# YLR278C – Uncharacterized transcriptional regulatory protein YLR278C in Saccharomyces cerevisiae [Q05854]

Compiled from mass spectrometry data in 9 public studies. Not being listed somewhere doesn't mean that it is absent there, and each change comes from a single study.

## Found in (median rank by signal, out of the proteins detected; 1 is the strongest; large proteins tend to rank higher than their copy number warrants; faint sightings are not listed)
cultured cells  rank 2400 of 3700 (3 studies, 1800 to 2700)

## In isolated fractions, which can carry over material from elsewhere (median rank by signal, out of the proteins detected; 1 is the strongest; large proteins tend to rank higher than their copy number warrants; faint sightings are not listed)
cultured cells, chromatin  rank 700 of 4300 (2 studies, 330 to 1100)

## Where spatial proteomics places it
nucleus  yeast cells

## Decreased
Zeocin vs untreated, in wild-type cells [chromatin fraction of alpha-factor G1-arrested Saccharomyces cerevisiae cells]: 2.1× (n=3)
2 h recovery vs YPE growth, wild type [Saccharomyces cerevisiae cells]: 2× (n=3)

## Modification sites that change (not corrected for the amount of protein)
S1094 phosphorylation (Q05854): 8 days of starvation vs exponential growth, both untreated [Saccharomyces cerevisiae cells grown in SD medium]: 18× lower (n=3)
S1094 phosphorylation (Q05854): starvation vs exponential growth [Saccharomyces cerevisiae BY4741 cells]: quantified only in Exponential (n=2)
S1143 phosphorylation (Q05854): 8 days of starvation vs exponential growth, both untreated [Saccharomyces cerevisiae cells grown in SD medium]: 28× lower (n=3)